# Terminal uridylyltransferase 4 (TUT4), Homo sapiens [Q5TAX3] (entries 1 to 154 of 308)

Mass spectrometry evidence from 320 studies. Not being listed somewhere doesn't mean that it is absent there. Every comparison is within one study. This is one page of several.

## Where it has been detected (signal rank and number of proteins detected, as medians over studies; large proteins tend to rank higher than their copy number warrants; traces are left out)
- HEL cells: no. 230 of 5500 (1 study)
- EBC-1 cells: no. 420 of 7100 (1 study)
- NCI-H2030 cells: no. 460 of 6200 (1 study)
- MM.1S cells: no. 540 of 7000 (3 studies, 340 to 2500)
- endothelial colony forming cells: no. 620 of 8300 (1 study)
- SK-MEL-147 cells: no. 630 of 8000 (1 study)
- LPS141 cells: no. 600 of 6600 (1 study)
- BLM cells: no. 650 of 7700 (1 study)
- melanoma cells: no. 690 of 7400 (1 study)
- stem cell-derived islets: no. 550 of 4700 (1 study)
- NCI-H1975 cells: no. 750 of 7900 (1 study)
- embryoid bodies: no. 730 of 7200 (1 study)
- CD8+ CAR-T cells: no. 700 of 6400 (1 study)
- HCT-15 cells: no. 700 of 5900 (2 studies, 620 to 780)
- cholangiocytes: no. 840 of 7500 (1 study)
- SW1463 cells: no. 920 of 8600 (1 study)
- intestinal organoid monolayers (Homo sapiens with microbial community): no. 880 of 6300 (1 study)
- patient-derived tumoroids: no. 1000 of 6600 (1 study)
- ovarian tumor: no. 1200 of 8900 (1 study)
- CD4+ CAR-T cells: no. 900 of 5100 (1 study)
- NCI-H292 cells: no. 1100 of 6000 (1 study)
- HMy2.C1R cells: no. 1300 of 7700 (1 study)
- VL-17A cells: no. 1200 of 6100 (1 study)
- DU145 cells: no. 1200 of 6000 (1 study)
- colon goblet cells: no. 1300 of 6800 (1 study)
- D283 Med cells: no. 1600 of 9600 (1 study)
- SCC13 cells: no. 1100 of 4400 (1 study)
- LNCaP cells: no. 1400 of 6600 (3 studies, 890 to 3800)
- iPSC-derived neural cells: no. 1700 of 8300 (1 study)
- iPSC-derived midbrain progenitor cells: no. 1500 of 6700 (1 study)
- KBM-7 cells: no. 1700 of 7500 (1 study)
- LS180 cells: no. 2100 of 11000 (1 study)
- LP-1 cells: no. 1800 of 8100 (1 study)
- colon organoids: no. 1700 of 7500 (1 study)
- OPM-2 cells: no. 1900 of 8100 (1 study)
- lentoid bodies: no. 2100 of 8700 (1 study)
- MCF10A cells: no. 1800 of 6800 (4 studies, 560 to 4900)
- transplanted colon organoids: no. 1800 of 6700 (1 study)
- Panc-1 cells: no. 1800 of 6800 (4 studies, 1200 to 5300)
- BT-549 cells: no. 1900 of 7500 (1 study)
- SK-MEL-2 cells: no. 1800 of 6600 (1 study)
- skull: no. 1300 of 3300 (1 study)
- brain endothelial cells: no. 2200 of 8500 (1 study)
- MIA PaCa-2 cells: no. 2000 of 7000 (3 studies, 630 to 2400)
- renal proximal tubular epithelial cells (Homo sapiens with BK polyomavirus): no. 2100 of 7500 (1 study)
- iPSC-derived neuronal cells: no. 2100 of 7600 (1 study)
- skin tumor: no. 1900 of 6500 (1 study)
- embryonic stem cells: no. 2300 of 9000 (3 studies, 1800 to 3800)
- OCI-Ly1 cells: no. 2200 of 7900 (1 study)
- renal proximal tubular epithelial cells: no. 2200 of 7500 (1 study)
- aortic endothelial cells: no. 2300 of 8600 (1 study)
- glioma stem cells: no. 2300 of 8500 (2 studies, 1700 to 3000)
- lung endothelial cells: no. 2400 of 8500 (1 study)
- RC-K8 cells: no. 2300 of 7800 (1 study)
- brain organoids (Homo sapiens with Oropouche virus): no. 1900 of 5200 (1 study)
- liver endothelial cells: no. 2400 of 8400 (1 study)
- NCI-H660 cells: no. 2600 of 9500 (1 study)
- kidney endothelial cells: no. 2500 of 8500 (1 study)
- foreskin fibroblasts: no. 2300 of 7200 (1 study)
- prostate cancer cells: no. 2600 of 8400 (2 studies, 620 to 4500)
- LNCaP AI cells: no. 2400 of 6700 (1 study)
- choroid plexus organoids: no. 2300 of 6300 (1 study)
- blood outgrowth endothelial cells: no. 2600 of 8300 (1 study)
- meninges: no. 1600 of 3100 (1 study)
- hTERT RPE-1 cells: no. 2600 of 7800 (2 studies, 1000 to 4100)
- cultured breast cell line: no. 2400 of 6900 (1 study)
- prostate cancer organoids: no. 2500 of 7100 (1 study)
- urothelial cells: no. 2600 of 7500 (1 study)
- head and neck squamous cell carcinoma tumor: no. 2800 of 9200 (1 study)
- induced neurons: no. 2600 of 7600 (3 studies, 2200 to 3000)
- urothelial cells (Homo sapiens with BK polyomavirus): no. 2600 of 7500 (1 study)
- LM2 cells: no. 2600 of 7400 (1 study)
- K562 cells: no. 2600 of 7100 (11 studies, middle half 1100 to 3900)
- NCI-H929 cells: no. 2900 of 8500 (1 study)
- SKOV3-IP1 cells: no. 2500 of 6300 (1 study)
- cardiac endothelial cells: no. 2900 of 8400 (1 study)
- U2OS cells: no. 2900 of 8000 (5 studies, 770 to 5800)
- HEK293 cells: no. 2700 of 7100 (28 studies, middle half 1800 to 3600)
- H460 cells: no. 2600 of 6500 (1 study)
- JJN-3 cells: no. 3000 of 8400 (1 study)
- HFFF-TERT fibroblasts (Homo sapiens with Human betaherpesvirus 5): no. 2900 of 7800 (1 study)
- cancer cell lines: no. 2800 of 7300 (1 study)
- HAP1 cells: no. 2800 of 7100 (8 studies, middle half 980 to 4100)
- T-ALL cells: no. 2900 of 7500 (1 study)
- KCNR cells: no. 3100 of 8700 (1 study)
- Ewing sarcoma xenograft tumors (Homo sapiens with Mus musculus): no. 2500 of 5600 (1 study)
- Kasumi-1 cells: no. 2200 of 4300 (2 studies, 1500 to 2900)
- MDA-MB-231 cells: no. 2700 of 6600 (9 studies, middle half 2500 to 3600)
- THP-1 macrophages (Homo sapiens with Vaccinia virus): no. 2900 of 7200 (1 study)
- SK-MEL-28 cells: no. 3500 of 11000 (1 study)
- 22Rv1 cells: no. 2900 of 7000 (2 studies, 1300 to 4500)
- PC-3 cells: no. 3000 of 7900 (2 studies, 1200 to 4900)
- iPSC-derived cardiomyocytes: no. 3600 of 11000 (1 study)
- iPSC-derived microglia: no. 2400 of 4800 (2 studies, 970 to 3800)
- HL-60 cells: no. 2600 of 5900 (1 study)
- U-937 cells: no. 2600 of 5500 (2 studies, 2500 to 2600)
- iPSC-derived neurons: no. 3100 of 8200 (2 studies, 1300 to 5000)
- trophectoderm-like cells: no. 3200 of 8600 (1 study)
- neural stem cells: no. 3200 of 8400 (2 studies, 3000 to 3400)
- HaCaT cells (Homo sapiens with Human alphaherpesvirus 1): no. 2900 of 6600 (1 study)
- HEK293 Flp-In cells: no. 3300 of 8400 (1 study)
- cerebral cortex: no. 2700 of 5500 (1 study)
- NCI-H1568 cells: no. 3100 of 7200 (1 study)
- Mast97 cells: no. 3400 of 8700 (1 study)
- A549 cells (Homo sapiens with Influenza A virus): no. 3500 of 8800 (2 studies, 1800 to 5200)
- induced pluripotent stem cells: no. 3300 of 7800 (11 studies, middle half 2700 to 4800)
- GP2d cells: no. 3100 of 6700 (1 study)
- SEM cells: no. 3500 of 8100 (1 study)
- mesangial cells: no. 3200 of 6800 (1 study)
- H9 embryonic stem cells: no. 2700 of 4600 (1 study)
- SH-SY5Y cells: no. 3800 of 8700 (7 studies, 2400 to 5200)
- A2780 cells: no. 3500 of 7600 (2 studies, 3400 to 3600)
- MD55A3 cells: no. 3500 of 7700 (1 study)
- KM12 cells: no. 3300 of 6700 (1 study)
- giant cell tumor of bone cells: no. 3400 of 7000 (1 study)
- OV81.2 cells: no. 3400 of 7200 (1 study)
- osteosarcoma cells: no. 3400 of 7100 (1 study)
- T-REx-293 cells: no. 3900 of 8900 (1 study)
- Ewing sarcoma cells: no. 3500 of 7300 (1 study)
- GSC456 glioblastoma stem cells: no. 3400 of 7000 (1 study)
- hepatocytes: no. 2900 of 5100 (1 study)
- Flp-In T-REx 293 cells: no. 3800 of 8300 (1 study)
- 2-cell embryo: no. 3200 of 6100 (1 study)
- PEO1 cells: no. 3300 of 6300 (1 study)
- MV4-11 cells: no. 3800 of 8100 (2 studies, 1300 to 6300)
- 1321N1 cells: no. 4400 of 11000 (1 study)
- Jurkat cells: no. 3600 of 7500 (7 studies, 590 to 5200)
- LS1034 cells: no. 3800 of 7900 (1 study)
- HT-29 cells: no. 3500 of 6800 (1 study)
- OVCAR-8 cells: no. 3500 of 6600 (1 study)
- MAST109 cells: no. 4000 of 8700 (1 study)
- HUVEC: no. 4100 of 8900 (2 studies, 2100 to 6000)
- THP-1 cells: no. 3400 of 6100 (4 studies, 990 to 3700)
- Merkel cell carcinoma xenograft tumor (Homo sapiens with Mus musculus): no. 4500 of 11000 (1 study)
- RCC4 cells: no. 3500 of 6300 (1 study)
- SaOS-2 cells: no. 3700 of 7000 (1 study)
- germinal vesicle oocytes: no. 3400 of 6000 (1 study)
- cultured cancer cells: no. 4000 of 8300 (1 study)
- CD34+ hematopoietic stem/progenitor cells: no. 3700 of 7000 (1 study)
- neural progenitor cells: no. 3900 of 7500 (2 studies, 3100 to 4600)
- H441 cells: no. 3900 of 7600 (1 study)
- cardiac organoids: no. 3700 of 6600 (1 study)
- Huh7 cells: no. 4000 of 7800 (4 studies, 310 to 5600)
- induced hepatocytes: no. 3500 of 5900 (1 study)
- hESC-derived organoids: no. 3900 of 7200 (1 study)
- stem cell-derived cerebral organoids: no. 3400 of 5600 (1 study)
- A375 cells: no. 4000 of 7400 (2 studies, 3700 to 4300)
- HEK293T cells: no. 4000 of 7200 (19 studies, middle half 2700 to 4500)
- A673 cells: no. 3600 of 5900 (2 studies, 3300 to 3900)
- HFFF-TERT fibroblasts: no. 3900 of 6900 (2 studies, 3800 to 4000)
- fibroblasts (Homo sapiens with human cytomegalovirus): no. 3800 of 6600 (1 study)
- pancreatic tumor: no. 4300 of 8200 (2 studies, 4200 to 4400)
- A549-ACE2 cells (Homo sapiens with Severe acute respiratory syndrome coronavirus 2): no. 3400 of 5200 (1 study)
- A549 cells (Homo sapiens with Simian adenovirus Y25 with Severe acute respiratory syndrome coronavirus 2): no. 3800 of 6400 (1 study)